Macaca mulatta ACAT2 (Acetyl-CoA acetyltransferase 2)

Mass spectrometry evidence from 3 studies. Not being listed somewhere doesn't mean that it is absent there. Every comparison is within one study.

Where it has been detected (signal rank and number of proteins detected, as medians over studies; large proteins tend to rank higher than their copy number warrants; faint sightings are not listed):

- liver [rank 240 of 4900 (1 study)]
- adrenal gland [rank 360 of 7100 (1 study)]
- hypothalamus [rank 840 of 6100 (1 study)]
- kidney [rank 920 of 5900 (1 study)]
- entorhinal cortex [rank 460 of 1300 (1 study)]
- seminal plasma [rank 550 of 1600 (1 study)]
- frontal pole [rank 1200 of 6000 (1 study)]
- cecum [rank 1300 of 6500 (1 study)]
- hippocampus [rank 1200 of 5800 (1 study)]
- stomach [rank 1300 of 6600 (1 study)]
- ileocecum [rank 1200 of 5300 (1 study)]
- thymus [rank 1400 of 6800 (1 study)]
- primary visual cortex [rank 630 of 1200 (1 study)]
- skin of back [rank 1400 of 5300 (1 study)]
- facial skin [rank 1100 of 3400 (1 study)]
- supramarginal gyrus [rank 1500 of 6200 (1 study)]
- superior temporal gyrus [rank 1500 of 6000 (1 study)]
- dorsolateral prefrontal cortex [rank 660 of 1100 (1 study)]
- lung [rank 1600 of 6200 (1 study)]
- uterus [rank 1500 of 4800 (1 study)]
- spleen [rank 1800 of 6400 (1 study)]
- fallopian tube [rank 1800 of 6400 (1 study)]
- duodenum [rank 1900 of 5900 (1 study)]
- carotid artery [rank 1700 of 4500 (1 study)]
- pituitary gland [rank 2200 of 7200 (1 study)]
- thyroid gland [rank 1900 of 5000 (1 study)]
- aortic arch [rank 2000 of 4800 (1 study)]
- ovary [rank 1900 of 4400 (1 study)]
- pancreas [rank 2200 of 5300 (1 study)]
- femoral artery [rank 2000 of 3500 (1 study)]
- femoral vein [rank 2000 of 3300 (1 study)]